# STE20/SPS1-related proline-alanine-rich protein kinase (Stk39), Mus musculus

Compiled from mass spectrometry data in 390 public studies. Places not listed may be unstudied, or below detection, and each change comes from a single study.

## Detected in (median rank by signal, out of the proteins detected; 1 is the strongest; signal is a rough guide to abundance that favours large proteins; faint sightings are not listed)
- nucleus pulposus: rank 430 of 4300 (1 study)
- brain endothelial cells: rank 490 of 4900 (4 studies, 370 to 1200)
- lens fiber cells: rank 420 of 2300 (1 study)
- peripheral nerve: rank 640 of 2900 (1 study)
- dorsal root ganglion: rank 1100 of 7900 (3 studies, 1100 to 1200)
- submandibular gland: rank 800 of 3900 (1 study)
- cardiac outflow tract: rank 1100 of 6200 (1 study)
- cytotoxic T cells: rank 1100 of 6600 (5 studies, 920 to 1300)
- left atrium: rank 1000 of 5300 (2 studies, 890 to 1200)
- right atrium: rank 1100 of 5500 (2 studies, 900 to 1300)
- lens: rank 830 of 3100 (2 studies, 690 to 960)
- testis: rank 1100 of 5200 (9 studies, middle half 900 to 1100)
- embryo head: rank 1400 of 7400 (1 study)
- sciatic nerve: rank 1200 of 5500 (6 studies, 490 to 1500)
- quadriceps muscle: rank 1100 of 4700 (2 studies, 440 to 1900)
- T cells: rank 1300 of 5700 (2 studies, 590 to 2000)
- thalamus: rank 1600 of 8800 (1 study)
- brainstem: rank 1200 of 5000 (2 studies, 1000 to 1400)
- ventral tegmental area: rank 980 of 3200 (1 study)
- cortex: rank 1100 of 4200 (3 studies, 760 to 1600)
- spinal cord: rank 1000 of 3300 (5 studies, 590 to 1300)
- striatum: rank 1300 of 5700 (7 studies, 620 to 2300)
- round spermatids: rank 1400 of 6100 (2 studies, 780 to 2000)
- intestinal crypts: rank 1200 of 4100 (1 study)
- pancreas: rank 1300 of 4800 (4 studies, 140 to 2100)
- Th2 cells: rank 1600 of 7200 (2 studies, 1200 to 2000)
- corpus callosum: rank 1400 of 5100 (2 studies, 990 to 1800)
- Paneth cells (Mus musculus with Salmonella enterica): rank 1300 of 4600 (1 study)
- cerebellum: rank 1400 of 5500 (9 studies, middle half 1400 to 2200)
- Paneth cells: rank 1300 of 4600 (1 study)
- brain: rank 1400 of 5000 (43 studies, middle half 1100 to 1800)
- right ventricle: rank 1400 of 4800 (4 studies, 910 to 1500)
- CD4+ T cells: rank 1700 of 7100 (7 studies, 990 to 3200)
- CD8+ T cells: rank 1700 of 6700 (12 studies, middle half 1300 to 2200)
- sublingual gland: rank 1300 of 3900 (1 study)
- gastric epithelial cells: rank 1400 of 4400 (1 study)
- hypothalamus: rank 1500 of 5000 (8 studies, middle half 1300 to 1700)
- microglia: rank 1500 of 5000 (3 studies, 720 to 3500)
- glomeruli: rank 2100 of 9700 (1 study)
- left ventricle: rank 1500 of 4900 (4 studies, 1100 to 1700)
- nucleus accumbens: rank 1600 of 5400 (1 study)
- cerebral cortex: rank 1700 of 5600 (12 studies, middle half 1400 to 1700)
- heart left ventricle: rank 1400 of 4200 (5 studies, 750 to 1600)
- prefrontal cortex: rank 1700 of 5600 (4 studies, 1100 to 1900)
- natural killer cells: rank 1500 of 4600 (2 studies, 1200 to 1900)
- frontal cortex: rank 1700 of 5400 (2 studies, 700 to 2600)
- forebrain: rank 2000 of 7600 (1 study)
- pancreatic islets: rank 2000 of 7200 (4 studies, 920 to 2900)
- T-cell blasts: rank 1500 of 4100 (1 study)
- midbrain: rank 1700 of 5100 (1 study)
- circle of Willis: rank 1500 of 4000 (1 study)
- lung fibroblasts: rank 2000 of 7100 (1 study)
- LLC cells: rank 1800 of 5500 (1 study)
- Th17 cells: rank 1900 of 6000 (1 study)
- reticulocytes: rank 1100 of 1900 (1 study)
- jejunum: rank 2200 of 7600 (2 studies, 1800 to 2600)
- stomach: rank 2300 of 7700 (3 studies, 2000 to 3000)
- olfactory bulb: rank 1600 of 3600 (3 studies, 680 to 1600)
- NIH-3T3 cells: rank 2000 of 5700 (3 studies, 1500 to 2400)
- small intestine: rank 2200 of 6900 (1 study)
- subcutaneous adipose tissue: rank 2500 of 8700 (1 study)
- neural retina: rank 2100 of 6200 (2 studies, 1900 to 2300)
- medial prefrontal cortex: rank 1300 of 2400 (1 study)
- splenic red pulp macrophages: rank 2200 of 6400 (1 study)
- neocortex: rank 2000 of 5100 (1 study)
- induced regulatory T cells: rank 1700 of 3800 (1 study)
- hippocampus: rank 1800 of 4400 (39 studies, middle half 1400 to 2100)
- NSC-34 cells: rank 2200 of 6300 (1 study)
- primary neurons: rank 2700 of 9200 (1 study)
- pancreatic epithelial cells: rank 2000 of 5400 (1 study)
- cortical neurons (Mus musculus with West Nile virus): rank 2000 of 4800 (1 study)
- cerebrospinal fluid: rank 1500 of 2800 (1 study)
- retina: rank 1900 of 4500 (9 studies, middle half 1600 to 2600)
- cortical astrocytes: rank 2300 of 6500 (1 study)
- cortical neurons: rank 2200 of 5800 (6 studies, 1700 to 3600)
- heart: rank 1900 of 4400 (19 studies, middle half 1400 to 2200)
- cultured hippocampal neurons: rank 1900 of 4400 (1 study)
- motor cortex: rank 1300 of 2100 (1 study)
- tenocytes: rank 2300 of 6200 (1 study)
- skeletal muscle: rank 2500 of 7500 (2 studies, 2400 to 2700)
- activated splenocytes: rank 2100 of 5000 (1 study)
- colon: rank 2300 of 6100 (6 studies, 1500 to 4700)
- sperm: rank 2000 of 4600 (2 studies, 1800 to 2200)
- intestine: rank 2600 of 7600 (3 studies, 2500 to 2700)
- kidney glomerulus: rank 2800 of 8800 (1 study)
- pericytes: rank 2100 of 5000 (1 study)
- visceral adipose tissue: rank 2800 of 8700 (1 study)
- hippocampal neurons: rank 2600 of 7300 (2 studies, 2300 to 2900)
- glomerulus: rank 2200 of 5300 (2 studies, 2000 to 2400)
- ovary: rank 2600 of 6900 (2 studies, 1800 to 3300)
- cardiomyocytes: rank 2400 of 5800 (2 studies, 1500 to 3300)
- hippocampal CA pyramidal cell layer: rank 2000 of 3800 (1 study)
- podocytes: rank 2800 of 7400 (1 study)
- kidney: rank 2500 of 5800 (18 studies, middle half 2100 to 3200)
- distal colon: rank 2500 of 6000 (1 study)
- cortical thymic epithelial cells: rank 1800 of 2900 (1 study)
- embryonic fibroblasts: rank 2600 of 6400 (13 studies, middle half 2400 to 3300)
- lung tumor: rank 2400 of 5500 (1 study)
- skin fibroblasts: rank 2400 of 5400 (1 study)
- pancreatic cancer organoids: rank 2400 of 5100 (1 study)
- CLU177 cells: rank 2100 of 4100 (1 study)
- Neuro-2a cells: rank 2800 of 7200 (2 studies)
- C2C12 cells: rank 2900 of 7200 (1 study)
- Pfa1 embryonic fibroblasts: rank 1800 of 2800 (1 study)
- muscle: rank 2000 of 3500 (1 study)
- dentate gyrus: rank 2400 of 4700 (1 study)
- proximal colon: rank 2700 of 5900 (1 study)
- large intestine: rank 3000 of 7300 (1 study)
- lymph node T cells: rank 3000 of 7000 (1 study)
- B16 cells: rank 2700 of 5600 (1 study)
- thoracic aorta: rank 3200 of 7900 (1 study)
- cortico-hippocampal neurons: rank 2300 of 3800 (1 study)
- mast cells: rank 3000 of 6600 (1 study)
- activated CD4+ T cells: rank 2600 of 4600 (2 studies, 2100 to 3000)
- thymus: rank 3400 of 7900 (2 studies, 3000 to 3800)
- prostate: rank 2100 of 3100 (2 studies, 2000 to 2300)
- B16-F10 cells: rank 3300 of 7400 (1 study)
- lung adenocarcinoma cells: rank 2900 of 5500 (1 study)
- fibroblasts: rank 3400 of 7900 (1 study)
- embryonic cerebral cortex: rank 3000 of 6200 (2 studies, 2000 to 4100)
- cancer-associated fibroblasts: rank 2900 of 5500 (1 study)
- naive CD4+ T cells: rank 2500 of 3800 (1 study)
- somites: rank 3400 of 7500 (1 study)
- spleen: rank 3500 of 7800 (8 studies, middle half 3200 to 4000)
- epididymal white adipose tissue: rank 2900 of 5500 (4 studies, 2500 to 3700)
- colon epithelial cells: rank 3300 of 6800 (3 studies, 2900 to 3500)
- intestinal epithelial cells: rank 3400 of 7300 (1 study)
- intestinal organoids: rank 2900 of 5300 (2 studies, 2900 to 3000)
- forebrain excitatory neurons: rank 2800 of 4700 (1 study)
- brown adipose tissue: rank 3400 of 7000 (2 studies, 2900 to 4000)
- ileum: rank 3200 of 6100 (1 study)
- head: rank 3200 of 5800 (1 study)
- kidney medullary cells: rank 2700 of 4200 (1 study)
- cecum: rank 2800 of 4200 (1 study)
- astrocytes: rank 3500 of 6800 (2 studies, 2200 to 4800)
- γδT17 cells: rank 3300 of 6100 (1 study)
- anterior presomitic mesoderm: rank 3700 of 7500 (1 study)
- liver sinusoidal endothelial cells: rank 3500 of 6500 (1 study)
- paw skin: rank 3700 of 6900 (2 studies, 3600 to 3800)
- subcutaneous white adipose tissue: rank 3500 of 6100 (3 studies, 2500 to 3700)
- gonadal adipose tissue: rank 3600 of 6400 (1 study)
- cultured microglia: rank 3900 of 7000 (1 study)
- posterior presomitic mesoderm: rank 4000 of 7400 (1 study)
- calvarial osteoblasts: rank 3300 of 4800 (1 study)
- MEF cells: rank 3400 of 5100 (1 study)
- diaphragm: rank 3700 of 6100 (1 study)
- spermatogonia: rank 3700 of 5900 (2 studies, 3000 to 4400)
- colon epithelium (Mus musculus with Citrobacter rodentium): rank 3800 of 6300 (1 study)
- lung: rank 4100 of 7100 (8 studies, middle half 2800 to 4500)
- embryo: rank 3700 of 5700 (1 study)
- liver: rank 4600 of 7900 (5 studies, 2300 to 5200)
- muscle stem cells: rank 4300 of 6900 (1 study)
- B cells: rank 4700 of 7500 (1 study)
- gonadal white adipocytes: rank 4800 of 7600 (1 study)
- adipose tissue: rank 4500 of 6500 (1 study)
- ML-1 cells: rank 5000 of 7100 (1 study)
- spinal cord macrophages: rank 5700 of 8400 (1 study)

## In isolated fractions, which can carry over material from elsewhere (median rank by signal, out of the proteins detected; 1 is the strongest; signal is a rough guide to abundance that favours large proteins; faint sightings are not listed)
- brain and spinal cord, myelin: rank 640 of 4400 (1 study)
- hippocampus, cytosol: rank 980 of 7800 (1 study)
- cerebral cortex, cytosol: rank 1100 of 8200 (1 study)
- cerebral cortex, synaptosomes: rank 1300 of 8100 (1 study)
- hippocampus, synaptosomes: rank 1500 of 8100 (1 study)
- striatum, synaptosomes: rank 1400 of 7800 (1 study)
- inferior colliculus, synaptosome-enriched P2 fraction: rank 1200 of 4700 (1 study)
- spinal cord, insoluble fraction: rank 1100 of 3800 (1 study)
- cerebral cortex, synaptoneurosomes: rank 2200 of 8600 (1 study)

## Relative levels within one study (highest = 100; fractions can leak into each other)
- brain 100, kidney 43, liver 17
- brain 100, kidney 42, liver 39
- brain 100, large intestine 64, stomach 59, spleen 53, down to lung 31
- dorsal spinal cord 100, dorsal root ganglion 82, sciatic nerve 79, paw skin 13
- fractions of neural stem cells: cytosol 100, whole 72, nucleus 23

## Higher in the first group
- CD3/CD28 stimulation for 48 h vs not stimulated, Foxk1 knockout, in CD8+ T cells from wild-type mice: 4.8-fold (n=4)
- day 3 vs day 0 of reprogramming, CYLD-deficient, in mouse embryonic fibroblasts and early iPSC colonies during reprogramming with Yamanaka factors: quantified only in KO day 3 (n=3)
- 48 h of epiblast-like cell induction vs untreated, in mouse embryonic stem cells (E14TG2a) differentiated towards epiblast-like cells: quantified only in 48 h (n=4)
- 72 h of epiblast-like cell induction vs untreated, in mouse embryonic stem cells (E14TG2a) differentiated towards epiblast-like cells: quantified only in 72 h (n=4)
- 48 h vs 0 h, in mouse embryonic stem cell-derived gastruloids: 1.8-fold (n=3)
- 96 h vs 0 h, in mouse embryonic stem cell-derived gastruloids: 1.7-fold (n=3)
- 120 h vs 0 h, in mouse embryonic stem cell-derived gastruloids: 1.9-fold (n=3)
- high-fat diet-induced obesity vs chow-fed control, in inguinal white adipose tissue of adult male C57BL/6J mice: 2.1-fold (n=5)
- ethanol vs untreated, in wild-type cells, in mouse kidney medullary (KM) cells: 2.9-fold (n=3)
- CCl4 vs olive oil control, in liver of male C57BL/6 mice: 1.7-fold (n=3)
- hepatocyte Tsc1 knockout with RagA GTP vs wild type, in livers of adult female mice after 24 h fasting: 1.4-fold (n=4)
- liver-specific Lonp1 knockout vs wild type, in liver of mice: 2.1-fold (n=3)
- hepatocyte-specific Atg7 knockout vs control, in cytoplasmic fraction of livers from 3-month-old C57BL/6 mice: 5.9-fold
- hepatocyte Atg7 knockout with p62 S351A vs control, in cytoplasmic fraction of livers from 3-month-old C57BL/6 mice: 6-fold
- hepatocyte Atg7 knockout with p62 T352A vs control, in cytoplasmic fraction of livers from 3-month-old C57BL/6 mice: 18-fold
- fast food-mimicking diet vs low-fat diet, both at 22 °C for 24 weeks, in liver of adult male mice: 2.1-fold (n=6)
- Tmed6 knockdown vs control, in mouse MIN6 pancreatic beta-cells: 2.3-fold (n=4)
- CpG vs mock, in MutuDC dendritic cell line from mouse: 3.2-fold (n=3)

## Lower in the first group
- TLR9 ligand added vs none, in wild-type B cells stimulated with anti-IgM and anti-CD40, in splenic CD23+ B cells from mice, purified and stimulated in vitro: 1.9-fold (n=4)
- TLR9 ligand added vs none, in Rock1 knockout B cells stimulated with anti-IgM and anti-CD40, in splenic CD23+ B cells from mice, purified and stimulated in vitro: 2-fold (n=4)
- CD3/CD28 activation for 48 h vs non-stimulated, empty vector, in primary CD4+ T cells from mice transduced with an empty vector: 1.9-fold (n=4)
- wild-type C. rodentium-attached cells (6 dpi) vs uninfected, in EpCAM+ colonic epithelial cells sorted from distal colon of C57BL/6 mice: 1.5-fold (n=3)
- CRM12 C. rodentium-attached cells (6 dpi) vs uninfected, in EpCAM+ colonic epithelial cells sorted from distal colon of C57BL/6 mice: 1.4-fold (n=3)
- CYLD-deficient vs wild-type, day 4 of reprogramming, in mouse embryonic fibroblasts and early iPSC colonies during reprogramming with Yamanaka factors: 1.9-fold (n=3)
- cardiac-specific Cox10 knockout vs wild type, in heart of young mice: 1.7-fold (n=5)
- K6W-Ub transgenic vs wild type, at postnatal day 1, in whole lenses of postnatal day 1 C57BL/6J mice: 1.3-fold (n=3)
- Slc6a6 (TauT) knockout vs wild type, in Lin-negative leukemia stem cells sorted from spleens of leukemic mice: 1.6-fold (n=5)
- NPLC0393 vs no NPLC0393, both with CCl4, in liver of male C57BL/6 mice: 1.6-fold (n=3)
- osmotic stress (sucrose 450 mosm/L, 24 h) vs control medium, both mock transfected, in mouse embryonic fibroblast (MEF) cells: 1.8-fold (n=5)
- Pkp2 conditional knockout vs control, in right ventricle of mice: 1.5-fold (n=5)
- zygotene vs leptotene spermatocytes, in sorted male germ cells from mouse testis: 1.5-fold (n=3)

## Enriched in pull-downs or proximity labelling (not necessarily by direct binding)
- Anxa1-Cre APEX2 pull-down vs Cre-negative control, Lrrk2 G2019S vehicle, in streptavidin pull-downs of APEX2-biotinylated proteins from the striatum of adult mice with Anxa1-Cre-targeted dopamine axons: 10-fold (n=3)

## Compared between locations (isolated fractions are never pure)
- brain capillary fraction vs whole brain lysate, in Mus musculus: 4.3-fold lower (n=4)
- kidney vs brain, in Mus musculus: 2.4-fold lower (n=2)
- kidney vs liver, ZT4, in Mus musculus nuclear extract: 7.8-fold higher (n=3)
- kidney vs liver, ZT7, in Mus musculus nuclear extract: 8.8-fold higher (n=3)
- kidney vs liver, ZT10, in Mus musculus nuclear extract: 6.1-fold higher (n=3)
- Lgr5-high cells vs Lgr5-low cells, in Mus musculus: 1.7-fold higher (n=12)
- liver vs brain, in Mus musculus: 6-fold lower (n=2)
- liver vs brain, in Mus musculus: 2.6-fold lower (n=2)
- nucleus vs whole cell input, in mouse neural stem cells: 3.1-fold lower (n=4)
- nucleus vs cytosol, in mouse neural stem cells: 4.4-fold lower (n=4)
- outer nuclear layer vs photoreceptor segments, in control mice, in Mus musculus: 1.8-fold lower (n=6)
- exosomes vs parental cell lysate, in Mus musculus T-cell blasts: 9.5-fold lower (n=3)

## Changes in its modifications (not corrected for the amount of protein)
- S382 phosphorylation (Q9Z1W9): dexamethasone vs untreated, both insulin-stimulated, in mouse 3T3-L1 adipocytes differentiated in culture: 10-fold lower (n=4)
- S382 phosphorylation (Q9Z1W9): dexamethasone vs untreated, both unstimulated, in mouse 3T3-L1 adipocytes differentiated in culture: 5.5-fold lower (n=4)
- S382 phosphorylation (Q9Z1W9): TNF vs untreated, both unstimulated, in mouse 3T3-L1 adipocytes differentiated in culture: 1.8-fold lower (n=4)
- S382 phosphorylation (Q9Z1W9): 72 h of epiblast-like cell induction vs untreated, in mouse embryonic stem cells (E14TG2a) differentiated towards epiblast-like cells: 4.1-fold higher (n=4)
- S382 phosphorylation (Q9Z1W9): high KCl (56 mM, 5 min) vs low KCl (5.6 mM, 5 min), in cultured hippocampal neurons from mouse embryos (DIV21): 1.6-fold lower (n=4)
- S383 phosphorylation (Q9Z1W9): dexamethasone vs untreated, both unstimulated, in mouse 3T3-L1 adipocytes differentiated in culture: 2.4-fold lower (n=4)
- S383 phosphorylation (Q9Z1W9): TrkC D240A;D242A knock-in vs wild type, in cortex of 4-6 week-old mice: 1.4-fold lower (n=4)
- S383 phosphorylation (Q9Z1W9): HBSS starvation (1 h) vs fed DMEM, in ULK1-re-expressing cells, in ULK1/ULK2 double knockout mouse embryonic fibroblasts: 1.8-fold higher (n=5)
- S383 phosphorylation (Q9Z1W9): 72 h of epiblast-like cell induction vs untreated, in mouse embryonic stem cells (E14TG2a) differentiated towards epiblast-like cells: 16-fold higher (n=4)
- S383 phosphorylation (Q9Z1W9): high KCl (56 mM, 5 min) vs low KCl (5.6 mM, 5 min), in cultured hippocampal neurons from mouse embryos (DIV21): 1.6-fold lower (n=4)
- T366 phosphorylation (Q9Z1W9): dexamethasone vs untreated, both insulin-stimulated, in mouse 3T3-L1 adipocytes differentiated in culture: 2.5-fold lower (n=4)
- T366 phosphorylation (Q9Z1W9): dexamethasone vs untreated, both unstimulated, in mouse 3T3-L1 adipocytes differentiated in culture: 2.6-fold lower (n=4)
- T366 phosphorylation (Q9Z1W9): HBSS starvation (1 h) vs fed DMEM, in ULK1-re-expressing cells, in ULK1/ULK2 double knockout mouse embryonic fibroblasts: 1.6-fold higher (n=5)